# Cryptococcus neoformans CNAG_06566 – Sugar phosphate phosphatase [J9VR17]

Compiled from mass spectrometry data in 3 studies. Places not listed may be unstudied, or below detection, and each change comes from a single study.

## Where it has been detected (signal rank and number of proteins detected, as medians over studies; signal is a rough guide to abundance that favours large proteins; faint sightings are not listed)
* cultured cells: no. 770 of 2700 (3 studies, 600 to 1200)

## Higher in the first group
* DMEM at 37°C and 5% CO2 vs YPD at 30°C, wild type [Cryptococcus neoformans KN99 cells]: 1.8× (n=4)

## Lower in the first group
* hypervirulent isolate UgCl422 vs reference strain KN99α [Cryptococcus neoformans serotype A strains cultured in YPD broth]: 2.8× (n=4)